Title: ZMO1818, 4Fe-4S ferredoxin iron-sulfur binding domain protein in Zymomonas mobilis

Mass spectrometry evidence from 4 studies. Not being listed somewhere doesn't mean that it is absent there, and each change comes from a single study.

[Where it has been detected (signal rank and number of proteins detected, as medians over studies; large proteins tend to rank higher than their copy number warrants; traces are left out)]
- cultured cells | rank 760 of 1600 (3 studies, 210 to 1100)

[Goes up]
- anaerobic minimal-medium cultures of Zymomonas mobilis ZM4 grown on glucose; ammonium-limited shift to N2 fixation (2 h) vs ammonium-replete control at 2 h: 1.6x (n=2)
- anaerobic minimal-medium cultures of Zymomonas mobilis ZM4 grown on glucose; 6 h vs first sample during ammonium-limited shift to N2 fixation: 2.5x (n=3)
- Zymomonas mobilis ZM4 cultures grown anaerobically; 0.15 M isobutanol vs untreated minimal medium: 1.7x (n=4)

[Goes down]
- Zymomonas mobilis ZM4 cultures in minimal glucose medium; oxygen exposure for 60 min vs anaerobic time zero: 2.3x (n=3)
- Zymomonas mobilis ZM4 cultures in minimal glucose medium; oxygen exposure for 120 min vs anaerobic time zero: 11x (n=3)
- Zymomonas mobilis ZM4 cells grown in rich medium with glucose; aerobic vs anaerobic growth, rich medium, growth phase: quantified only in RMG anaerobic growth (n=3)
- Zymomonas mobilis ZM4 cells grown in rich medium with glucose; aerobic vs anaerobic growth, rich medium, stationary phase: quantified only in RMG anaerobic stationary (n=3)